# Protein content of human aqueous humor from patients with rhegmatogenous retinal detachment [1-347 of 695]

Aqueous humor, the clear fluid filling the front chamber of the eye, was collected during the first surgical repair of rhegmatogenous retinal detachment, in which a retinal tear lets fluid separate the retina from the underlying pigment epithelium. The patients were later divided into those whose retina detached again and those who stayed attached for a year after surgery. This page pools both groups to show what the fluid contains.

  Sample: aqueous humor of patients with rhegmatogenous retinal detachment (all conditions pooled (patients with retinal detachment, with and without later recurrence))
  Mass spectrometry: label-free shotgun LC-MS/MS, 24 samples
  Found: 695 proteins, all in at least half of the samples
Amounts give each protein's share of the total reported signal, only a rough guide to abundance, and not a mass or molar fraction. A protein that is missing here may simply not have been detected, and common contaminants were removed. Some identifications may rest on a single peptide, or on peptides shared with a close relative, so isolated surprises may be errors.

rank	gene	protein_id	protein_name	amount (ppm)	detected_in
1	ALB	P02768	Albumin	710000	24/24
2	TF	P02787	Serotransferrin	88000	24/24
3	P0DOX5	P0DOX5	Immunoglobulin gamma-1 heavy chain	27000	24/24
4	TTR	P02766	Transthyretin	24000	24/24
5	SERPINA1	P01009	Alpha-1-antitrypsin	13000	24/24
6	APOA1	P02647	Apolipoprotein A-I	11000	24/24
7	HPX	P02790	Hemopexin	9100	24/24
8	PTGDS	P41222	Prostaglandin-H2 D-isomerase	8000	24/24
9	P0DOX7	P0DOX7	Immunoglobulin kappa light chain	5900	24/24
10	SERPINF1	P36955	Pigment epithelium-derived factor	5700	24/24
11	ORM1	P02763	Alpha-1-acid glycoprotein 1	5300	24/24
12	IGHG2	P01859	Immunoglobulin heavy constant gamma 2	4900	24/24
13	GC	P02774	Vitamin D-binding protein	4900	24/24
14	CLU	P10909	Clusterin	4500	24/24
15	CST3	P01034	Cystatin-C	3800	24/24
16	C3	P01024	Complement C3	3700	24/24
17	C4B	P0C0L5	Complement C4-B	3100	24/24
18	CP	P00450	Ceruloplasmin	3100	24/24
19	GSN	P06396	Gelsolin	2900	24/24
20	HP	P00738	Haptoglobin	2800	24/24
21	AHSG	P02765	Alpha-2-HS-glycoprotein	2800	24/24
22	IGHG3	P01860	Immunoglobulin heavy constant gamma 3	2600	24/24
23	RBP3	P10745	Retinol-binding protein 3	2300	24/24
24	APOA4	P06727	Apolipoprotein A-IV	2300	24/24
25	A1BG	P04217	Alpha-1B-glycoprotein	2100	24/24
26	SERPINC1	P01008	Antithrombin-III	1900	24/24
27	P0DOX8	P0DOX8	Immunoglobulin lambda-1 light chain	1800	24/24
28	CFB	P00751	Complement factor B	1600	24/24
29	APOH	P02749	Beta-2-glycoprotein 1	1600	24/24
30	IGHA1	P01876	Immunoglobulin heavy constant alpha 1	1500	24/24
31	AZGP1	P25311	Zinc-alpha-2-glycoprotein	1400	24/24
32	KNG1	P01042	Kininogen-1	1200	24/24
33	SERPINA3	P01011	Alpha-1-antichymotrypsin	1200	24/24
34	GPX3	P22352	Glutathione peroxidase 3	1100	24/24
35	ORM2	P19652	Alpha-1-acid glycoprotein 2	1100	24/24
36	CTSD	P07339	Cathepsin D	1000	24/24
37	PLG	P00747	Plasminogen	970	24/24
38	HRG	P04196	Histidine-rich glycoprotein	950	24/24
39	APOA2	P02652	Apolipoprotein A-II	880	24/24
40	IGKC	P01834	Immunoglobulin kappa constant	850	24/24
41	A2M	P01023	Alpha-2-macroglobulin	800	24/24
42	RBP4	P02753	Retinol-binding protein 4	750	24/24
43	F2	P00734	Prothrombin	670	24/24
44	APOE	P02649	Apolipoprotein E	650	24/24
45	CFH	P08603	Complement factor H	630	24/24
46	IGLC3	P0DOY3	Immunoglobulin lambda constant 3	630	24/24
47	VTN	P04004	Vitronectin	620	24/24
48	B2M	P61769	Beta-2-microglobulin	620	24/24
49	IGHG4	P01861	Immunoglobulin heavy constant gamma 4	540	24/24
50	CFI	P05156	Complement factor I	510	24/24
51	CHI3L1	P36222	Chitinase-3-like protein 1	480	24/24
52	HBB	P68871	Hemoglobin subunit beta	450	24/24
53	AFM	P43652	Afamin	420	24/24
54	APOD	P05090	Apolipoprotein D	420	24/24
55	OPTC	Q9UBM4	Opticin	410	24/24
56	RNASE1	P07998	Ribonuclease pancreatic	410	24/24
57	ENPP2	Q13822	Autotaxin	410	24/24
58	EFEMP1	Q12805	EGF-containing fibulin-like extracellular matrix protein 1	400	24/24
59	HLA-A	P04439	HLA class I histocompatibility antigen, A alpha chain	390	24/24
60	DKK3	Q9UBP4	Dickkopf-related protein 3	380	24/24
61	F5	P12259	Coagulation factor V	350	24/24
62	SPP1	P10451	Osteopontin	350	24/24
63	HBA1	P69905	Hemoglobin subunit alpha	330	24/24
64	IGKV3-20	P01619	Immunoglobulin kappa variable 3-20	330	24/24
65	LRG1	P02750	Leucine-rich alpha-2-glycoprotein	320	24/24
66	CRTAC1	Q9NQ79	Cartilage acidic protein 1	310	24/24
67	IGFBP7	Q16270	Insulin-like growth factor-binding protein 7	300	24/24
68	AMBP	P02760	Protein AMBP	300	24/24
69	SERPING1	P05155	Plasma protease C1 inhibitor	290	24/24
70	ITIH4	Q14624	Inter-alpha-trypsin inhibitor heavy chain H4	290	24/24
71	APLP2	Q06481	Amyloid beta precursor like protein 2	290	24/24
72	IGKV3-7	A0A075B6H7	Probable non-functional immunoglobulin kappa variable 3-7	280	24/24
73	ITIH2	P19823	Inter-alpha-trypsin inhibitor heavy chain H2	270	24/24
74	LUM	P51884	Lumican	260	24/24
75	CLSTN1	O94985	Calsyntenin-1	250	24/24
76	C6	P13671	Complement component C6	240	24/24
77	SPARC	P09486	SPARC	230	24/24
78	ENO1	P06733	Alpha-enolase	230	24/24
79	P0DOX2	P0DOX2	Immunoglobulin alpha-2 heavy chain	230	24/24
80	C1R	P00736	Complement C1r subcomponent	220	24/24
81	TIMP1	P01033	Metalloproteinase inhibitor 1	210	24/24
82	IGFBP6	P24592	Insulin-like growth factor-binding protein 6	210	24/24
83	FCGBP	Q9Y6R7	IgGFc-binding protein	210	24/24
84	QSOX1	O00391	Sulfhydryl oxidase 1	200	24/24
85	IGKV2-40	A0A087WW87	Immunoglobulin kappa variable 2-40	200	24/24
86	C9	P02748	Complement component C9	200	24/24
87	ACTB	P60709	Actin, cytoplasmic 1	190	24/24
88	SEMA7A	O75326	Semaphorin-7A	180	24/24
89	MYOC	Q99972	Myocilin	170	24/24
90	F12	P00748	Coagulation factor XII	170	24/24
91	LYZ	P61626	Lysozyme C	170	24/24
92	ITIH1	P19827	Inter-alpha-trypsin inhibitor heavy chain H1	160	24/24
93	TGFBI	Q15582	Transforming growth factor-beta-induced protein ig-h3	160	24/24
94	CFD	P00746	Complement factor D	150	24/24
95	CLEC3B	P05452	Tetranectin	150	24/24
96	CRYGS	P22914	Gamma-crystallin S	150	24/24
97	IGHV3-7	P01780	Immunoglobulin heavy variable 3-7	140	24/24
98	FSTL5	Q8N475	Follistatin-related protein 5	140	24/24
99	C1S	P09871	Complement C1s subcomponent	140	24/24
100	B4GAT1	O43505	Beta-1,4-glucuronyltransferase 1	140	24/24
101	IGHV3-33	P01772	Immunoglobulin heavy variable 3-33	130	24/24
102	PGLYRP2	Q96PD5	N-acetylmuramoyl-L-alanine amidase	130	24/24
103	CPE	P16870	Carboxypeptidase E	130	24/24
104	IGKV3-11	P04433	Immunoglobulin kappa variable 3-11	120	24/24
105	CPAMD8	Q8IZJ3	C3 and PZP-like alpha-2-macroglobulin domain-containing protein 8	120	24/24
106	IGHV3-15	A0A0B4J1V0	Immunoglobulin heavy variable 3-15	120	24/24
107	WIF1	Q9Y5W5	Wnt inhibitory factor 1	110	24/24
108	IGKV4-1	P06312	Immunoglobulin kappa variable 4-1	110	24/24
109	RNASE4	P34096	Ribonuclease 4	110	24/24
110	SPARCL1	Q14515	SPARC-like protein 1	110	24/24
111	C7	P10643	Complement component C7	110	24/24
112	AGT	P01019	Angiotensinogen	110	24/24
113	FBLN1	P23142	Fibulin-1	110	24/24
114	HSPG2	P98160	Basement membrane-specific heparan sulfate proteoglycan core protein	100	24/24
115	IMPG1	Q17R60	Interphotoreceptor matrix proteoglycan 1	95	24/24
116	ECM1	Q16610	Extracellular matrix protein 1	94	24/24
117	IGLV1-47	P01700	Immunoglobulin lambda variable 1-47	93	24/24
118	PKM	P14618	Pyruvate kinase PKM	93	24/24
119	GAPDH	P04406	Glyceraldehyde-3-phosphate dehydrogenase	91	24/24
120	HSPA8	P11142	Heat shock cognate 71 kDa protein	91	24/24
121	CD14	P08571	Monocyte differentiation antigen CD14	88	24/24
122	APP	P05067	Amyloid-beta precursor protein	87	24/24
123	SOD3	P08294	Extracellular superoxide dismutase [Cu-Zn]	85	24/24
124	FGB	P02675	Fibrinogen beta chain	85	24/24
125	SERPINF2	P08697	Alpha-2-antiplasmin	83	24/24
126	RARRES2	Q99969	Retinoic acid receptor responder protein 2	83	24/24
127	IGFBP2	P18065	Insulin-like growth factor-binding protein 2	81	24/24
128	IGHV6-1	A0A0B4J1U7	Immunoglobulin heavy variable 6-1	80	24/24
129	SAA4	P35542	Serum amyloid A-4 protein	80	24/24
130	FN1	P02751	Fibronectin	80	24/24
131	CDH2	P19022	Cadherin-2	77	24/24
132	NPC2	P61916	NPC intracellular cholesterol transporter 2	76	24/24
133	C2	P06681	Complement C2	75	24/24
134	FGA	P02671	Fibrinogen alpha chain	73	24/24
135	LTBP2	Q14767	Latent-transforming growth factor beta-binding protein 2	71	24/24
136	RTBDN	Q9BSG5	Retbindin	70	24/24
137	TPP1	O14773	Tripeptidyl-peptidase 1	69	24/24
138	IMPG2	Q9BZV3	Interphotoreceptor matrix proteoglycan 2	68	24/24
139	FBN1	P35555	Fibrillin-1	64	24/24
140	SPON1	Q9HCB6	Spondin-1	64	24/24
141	ANG	P03950	Angiogenin	64	24/24
142	TPI1	P60174	Triosephosphate isomerase	62	24/24
143	ITM2B	Q9Y287	Integral membrane protein 2B	61	24/24
144	CRYAB	P02511	Alpha-crystallin B chain	60	24/24
145	PROS1	P07225	Vitamin K-dependent protein S	59	24/24
146	CTSB	P07858	Cathepsin B	59	24/24
147	APLP1	P51693	Amyloid beta precursor like protein 1	57	24/24
148	FGG	P02679	Fibrinogen gamma chain	57	24/24
149	LGALS3BP	Q08380	Galectin-3-binding protein	56	24/24
150	FRZB	Q92765	Secreted frizzled-related protein 3	56	24/24
151	IGHV3-74	A0A0B4J1X5	Immunoglobulin heavy variable 3-74	56	24/24
152	PCOLCE	Q15113	Procollagen C-endopeptidase enhancer 1	54	24/24
153	C8A	P07357	Complement component C8 alpha chain	54	24/24
154	FSTL1	Q12841	Follistatin-related protein 1	54	24/24
155	SERPIND1	P05546	Heparin cofactor 2	53	24/24
156	FAM3C	Q92520	Protein FAM3C	52	24/24
157	IGHV4-34	P06331	Immunoglobulin heavy variable 4-34	50	24/24
158	CFHR1	Q03591	Complement factor H-related protein 1	50	24/24
159	C4A	P0C0L4	Complement C4-A	50	24/24
160	AGRN	O00468	Agrin	49	24/24
161	MMP2	P08253	72 kDa type IV collagenase	47	24/24
162	SCG5	P05408	Neuroendocrine protein 7B2	47	24/24
163	CLUL1	Q15846	Clusterin-like protein 1	46	24/24
164	NUCB1	Q02818	Nucleobindin-1	44	24/24
165	CDHR1	Q96JP9	Cadherin-related family member 1	44	24/24
166	IGLV3-21	P80748	Immunoglobulin lambda variable 3-21	44	24/24
167	C8G	P07360	Complement component C8 gamma chain	44	24/24
168	CDC5L	Q99459	Cell division cycle 5-like protein	44	24/24
169	TIMP2	P16035	Metalloproteinase inhibitor 2	43	24/24
170	KCTD12	Q96CX2	BTB/POZ domain-containing protein KCTD12	43	24/24
171	IGKV2-30	P06310	Immunoglobulin kappa variable 2-30	43	24/24
172	PPIA	P62937	Peptidyl-prolyl cis-trans isomerase A	42	24/24
173	SPOCK1	Q08629	Testican-1	42	24/24
174	IGHM	P01871	Immunoglobulin heavy constant mu	42	24/24
175	C8B	P07358	Complement component C8 beta chain	42	24/24
176	IGKV2D-24	A0A075B6R9	Probable non-functional immunoglobulin kappa variable 2D-24	41	24/24
177	NPDC1	Q9NQX5	Neural proliferation differentiation and control protein 1	40	24/24
178	CA2	P00918	Carbonic anhydrase 2	39	24/24
179	ALDH3A1	P30838	Aldehyde dehydrogenase, dimeric NADP-preferring	38	24/24
180	IGFBP4	P22692	Insulin-like growth factor-binding protein 4	38	24/24
181	IGKV3D-15	A0A087WSY6	Immunoglobulin kappa variable 3D-15	37	24/24
182	PEBP4	Q96S96	Phosphatidylethanolamine-binding protein 4	36	24/24
183	CD59	P13987	CD59 glycoprotein	36	24/24
184	CHRDL1	Q9BU40	Chordin-like protein 1	36	24/24
185	ENO2	P09104	Gamma-enolase	36	24/24
186	IGKV1-5	P01602	Immunoglobulin kappa variable 1-5	35	24/24
187	DAG1	Q14118	Dystroglycan 1	35	24/24
188	PGK1	P00558	Phosphoglycerate kinase 1	34	24/24
189	SAG	P10523	S-arrestin	34	24/24
190	DCN	P07585	Decorin	33	24/24
191	VASN	Q6EMK4	Vasorin	33	24/24
192	IGKV1-12	A0A0C4DH73	Immunoglobulin kappa variable 1-12	33	24/24
193	C1QB	P02746	Complement C1q subcomponent subunit B	32	24/24
194	SERPINA4	P29622	Kallistatin	32	24/24
195	RNASET2	O00584	Ribonuclease T2	32	24/24
196	PRELP	P51888	Prolargin	31	24/24
197	ANGPTL7	O43827	Angiopoietin-related protein 7	31	24/24
198	SHISA5	Q8N114	Protein shisa-5	31	24/24
199	PCSK1N	Q9UHG2	ProSAAS	31	24/24
200	TKT	P29401	Transketolase	31	24/24
201	IGLV2-11	P01706	Immunoglobulin lambda variable 2-11	30	24/24
202	CRYBB2	P43320	Beta-crystallin B2	30	24/24
203	IGHV3-43D	P0DP04	Immunoglobulin heavy variable 3-43D	29	24/24
204	NPVF	Q9HCQ7	Pro-FMRFamide-related neuropeptide VF	29	24/24
205	KLKB1	P03952	Plasma kallikrein	29	24/24
206	BTD	P43251	Biotinidase	29	24/24
207	CPB2	Q96IY4	Carboxypeptidase B2	29	24/24
208	PEBP1	P30086	Phosphatidylethanolamine-binding protein 1	28	24/24
209	SERPINA7	P05543	Thyroxine-binding globulin	28	24/24
210	HTRA1	Q92743	Serine protease HTRA1	27	24/24
211	IGLV1-51	P01701	Immunoglobulin lambda variable 1-51	27	24/24
212	FGFBP2	Q9BYJ0	Fibroblast growth factor-binding protein 2	27	24/24
213	RAD21	O60216	Double-strand-break repair protein rad21 homolog	26	24/24
214	FETUB	Q9UGM5	Fetuin-B	26	24/24
215	GNS	P15586	N-acetylglucosamine-6-sulfatase	26	24/24
216	COL18A1	P39060	Collagen alpha-1(XVIII) chain	26	24/24
217	IGHV1-2	P23083	Immunoglobulin heavy variable 1-2	25	24/24
218	IGHV5-51	A0A0C4DH38	Immunoglobulin heavy variable 5-51	25	24/24
219	SERPINI1	Q99574	Neuroserpin	25	24/24
220	IGHV3-49	A0A0A0MS15	Immunoglobulin heavy variable 3-49	25	24/24
221	NRCAM	Q92823	Neuronal cell adhesion molecule	25	24/24
222	HABP2	Q14520	Factor VII-activating protease	24	24/24
223	ATRN	O75882	Attractin	24	24/24
224	ALDOA	P04075	Fructose-bisphosphate aldolase A	24	24/24
225	IGHV1-3	A0A0C4DH29	Immunoglobulin heavy variable 1-3	24	24/24
226	COL9A2	Q14055	Collagen alpha-2(IX) chain	24	23/24
227	ITIH5	Q86UX2	Inter-alpha-trypsin inhibitor heavy chain H5	24	24/24
228	PON1	P27169	Serum paraoxonase/arylesterase 1	24	24/24
229	KERA	O60938	Keratocan	23	24/24
230	C5	P01031	Complement C5	23	24/24
231	CD163	Q86VB7	Scavenger receptor cysteine-rich type 1 protein M130	23	24/24
232	CFHR2	P36980	Complement factor H-related protein 2	23	24/24
233	APOC3	P02656	Apolipoprotein C-III	22	24/24
234	SOD1	P00441	Superoxide dismutase [Cu-Zn]	22	24/24
235	SCG3	Q8WXD2	Secretogranin-3	22	24/24
236	CHL1	O00533	Neural cell adhesion molecule L1-like protein	22	24/24
237	IGFBP5	P24593	Insulin-like growth factor-binding protein 5	21	24/24
238	IGKV3D-20	A0A0C4DH25	Immunoglobulin kappa variable 3D-20	21	24/24
239	IGKV1-27	A0A075B6S5	Immunoglobulin kappa variable 1-27	21	24/24
240	SAA1	P0DJI8	Serum amyloid A-1 protein	21	24/24
241	ACTBL2	Q562R1	Beta-actin-like protein 2	20	24/24
242	MFAP4	P55083	Microfibril-associated glycoprotein 4	20	24/24
243	IGHV3-23	P01764	Immunoglobulin heavy variable 3-23	20	24/24
244	CTSL	P07711	Procathepsin L	20	24/24
245	LCN2	P80188	Neutrophil gelatinase-associated lipocalin	19	24/24
246	IGKV1D-33	P01593	Immunoglobulin kappa variable 1D-33	19	24/24
247	PAPPA2	Q9BXP8	Pappalysin-2	19	24/24
248	VGF	O15240	Neurosecretory protein VGF	18	24/24
249	NELL2	Q99435	Protein kinase C-binding protein NELL2	18	24/24
250	PSAP	P07602	Prosaposin	18	24/24
251	NCAM1	P13591	Neural cell adhesion molecule 1	18	24/24
252	IGHV3-72	A0A0B4J1Y9	Immunoglobulin heavy variable 3-72	18	24/24
253	GNB1	P62873	Guanine nucleotide-binding protein G(I)/G(S)/G(T) subunit beta-1	18	23/24
254	IGLV1-40	P01703	Immunoglobulin lambda variable 1-40	18	24/24
255	PAPLN	O95428	Papilin	18	24/24
256	RAB11FIP5	Q9BXF6	Rab11 family-interacting protein 5	18	24/24
257	VIM	P08670	Vimentin	18	24/24
258	ERVFC1-1	P60608	Endogenous retrovirus group FC1 member 1 Env polyprotein	18	24/24
259	PRDX2	P32119	Peroxiredoxin-2	18	24/24
260	LSAMP	Q13449	Limbic system-associated membrane protein	18	24/24
261	CADM1	Q9BY67	Cell adhesion molecule 1	17	24/24
262	IGLV8-61	A0A075B6I0	Immunoglobulin lambda variable 8-61	17	23/24
263	COLEC12	Q5KU26	Collectin-12	17	24/24
264	MYH16	Q9H6N6	Putative uncharacterized protein MYH16	17	24/24
265	SPOCK2	Q92563	Testican-2	17	24/24
266	SDF4	Q9BRK5	45 kDa calcium-binding protein	17	24/24
267	CNTN1	Q12860	Contactin-1	17	24/24
268	CD44	P16070	CD44 antigen	17	24/24
269	RS1	O15537	Retinoschisin	17	24/24
270	SEZ6	Q53EL9	Seizure protein 6 homolog	16	24/24
271	CTSZ	Q9UBR2	Cathepsin Z	16	24/24
272	OAF	Q86UD1	Out at first protein homolog	16	24/24
273	APOC1	P02654	Apolipoprotein C-I	16	24/24
274	IGLV7-46	A0A075B6I9	Immunoglobulin lambda variable 7-46	16	24/24
275	PGAM1	P18669	Phosphoglycerate mutase 1	16	24/24
276	IGLV2-8	P01709	Immunoglobulin lambda variable 2-8	16	24/24
277	IGF2	P01344	Insulin-like growth factor 2	15	24/24
278	IGKV1-17	P01599	Immunoglobulin kappa variable 1-17	15	24/24
279	COL6A1	P12109	Collagen alpha-1(VI) chain	15	24/24
280	P0DOX6	P0DOX6	Immunoglobulin mu heavy chain	15	23/24
281	OR1F2P	Q96R84	Putative olfactory receptor 1F2	15	24/24
282	CRYGC	P07315	Gamma-crystallin C	15	24/24
283	SCG2	P13521	Secretogranin-2	15	24/24
284	DNAH9	Q9NYC9	Dynein axonemal heavy chain 9	15	24/24
285	GSTP1	P09211	Glutathione S-transferase P	15	24/24
286	CRYAA	P02489	Alpha-crystallin A chain	15	23/24
287	C1RL	Q9NZP8	Complement C1r subcomponent-like protein	14	24/24
288	SELENOP	P49908	Selenoprotein P	14	24/24
289	RMDN2	Q96LZ7	Regulator of microtubule dynamics protein 2	14	24/24
290	ABI3BP	Q7Z7G0	Target of Nesh-SH3	14	24/24
291	ALDOC	P09972	Fructose-bisphosphate aldolase C	14	24/24
292	IGFALS	P35858	Insulin-like growth factor-binding protein complex acid labile subunit	14	24/24
293	SFRP1	Q8N474	Secreted frizzled-related protein 1	13	24/24
294	MIF	P14174	Macrophage migration inhibitory factor	13	24/24
295	SEMA4B	Q9NPR2	Semaphorin-4B	13	24/24
296	NEO1	Q92859	Neogenin	12	24/24
297	IGHV3-64D	A0A0J9YX35	Immunoglobulin heavy variable 3-64D	12	24/24
298	PLRG1	O43660	Pleiotropic regulator 1	12	24/24
299	NEK2	P51955	Serine/threonine-protein kinase Nek2	12	24/24
300	DSEL	Q8IZU8	Dermatan-sulfate epimerase-like protein	12	12/24
301	THBS4	P35443	Thrombospondin-4	12	24/24
302	IGKV2-24	A0A0C4DH68	Immunoglobulin kappa variable 2-24	12	24/24
303	SIGLEC16	A6NMB1	Sialic acid-binding Ig-like lectin 16	12	24/24
304	CSTB	P04080	Cystatin-B	12	24/24
305	IGHV3-13	P01766	Immunoglobulin heavy variable 3-13	12	24/24
306	RELN	P78509	Reelin	12	24/24
307	TTN	Q8WZ42	Titin	12	19/24
308	SERPINA6	P08185	Corticosteroid-binding globulin	11	24/24
309	NBL1	P41271	Neuroblastoma suppressor of tumorigenicity 1	11	24/24
310	CHGB	P05060	Secretogranin-1	11	24/24
311	PRDX1	Q06830	Peroxiredoxin-1	11	24/24
312	LRIT1	Q9P2V4	Leucine-rich repeat, immunoglobulin-like domain and transmembrane domain-containing protein 1	11	23/24
313	P0DOX3	P0DOX3	Immunoglobulin delta heavy chain	11	24/24
314	ALDH1A1	P00352	Aldehyde dehydrogenase 1A1	11	24/24
315	MINPP1	Q9UNW1	Multiple inositol polyphosphate phosphatase 1	11	24/24
316	SERPINA5	P05154	Plasma serine protease inhibitor	11	24/24
317	IGLV3-10	A0A075B6K4	Immunoglobulin lambda variable 3-10	11	24/24
318	C1QC	P02747	Complement C1q subcomponent subunit C	10	24/24
319	APOM	O95445	Apolipoprotein M	10	24/24
320	ASAH1	Q13510	Acid ceramidase	10	24/24
321	IGHV3-64	A0A075B6Q5	Immunoglobulin heavy variable 3-64	10	24/24
322	PLTP	P55058	Phospholipid transfer protein	10	24/24
323	XPOT	O43592	Exportin-T	9.9	24/24
324	PRNP	P04156	Major prion protein	9.8	24/24
325	ATP6AP1	Q15904	V-type proton ATPase subunit S1	9.8	24/24
326	NYAP1	Q6ZVC0	Neuronal tyrosine-phosphorylated phosphoinositide-3-kinase adapter 1	9.7	24/24
327	HPR	P00739	Haptoglobin-related protein	9.7	24/24
328	CPVL	Q9H3G5	Probable serine carboxypeptidase CPVL	9.5	24/24
329	TNFRSF12A	Q9NP84	Tumor necrosis factor receptor superfamily member 12A	9.4	24/24
330	DBI	P07108	Acyl-CoA-binding protein	9.3	24/24
331	LMAN2	Q12907	Vesicular integral-membrane protein VIP36	9.3	24/24
332	CTSF	Q9UBX1	Cathepsin F	9.3	24/24
333	SEMA3B	Q13214	Semaphorin-3B	9.2	24/24
334	CUTA	O60888	Protein CutA	9.1	24/24
335	DSC2	Q02487	Desmocollin-2	9	24/24
336	ISLR	O14498	Immunoglobulin superfamily containing leucine-rich repeat protein	8.9	24/24
337	PFN1	P07737	Profilin-1	8.8	24/24
338	SCRG1	O75711	Scrapie-responsive protein 1	8.7	24/24
339	CHGA	P10645	Chromogranin-A	8.2	24/24
340	IGLV2-14	P01704	Immunoglobulin lambda variable 2-14	8.2	24/24
341	IGHV2-26	A0A0B4J1V2	Immunoglobulin heavy variable 2-26	8.1	24/24
342	EFEMP2	O95967	EGF-containing fibulin-like extracellular matrix protein 2	8.1	24/24
343	NRXN3	Q9Y4C0	Neurexin-3	8.1	24/24
344	FCGR3A	P08637	Low affinity immunoglobulin gamma Fc region receptor III-A	8.1	24/24
345	CTBS	Q01459	Di-N-acetylchitobiase	8	24/24
346	NEGR1	Q7Z3B1	Neuronal growth regulator 1	8	23/24
347	LRBA	P50851	Lipopolysaccharide-responsive and beige-like anchor protein	7.9	24/24

Plasma proteins such as albumin, serotransferrin, immunoglobulins, apolipoproteins and complement factors make up most of the top of the list, consistent with aqueous humor being a filtrate of blood. Proteins typical of ocular fluids also rank high, including transthyretin, prostaglandin-H2 D-isomerase, pigment epithelium-derived factor and cystatin-C. Retina-derived proteins such as retinol-binding protein 3 and rod transducin gamma are also present, which may reflect the detachment itself.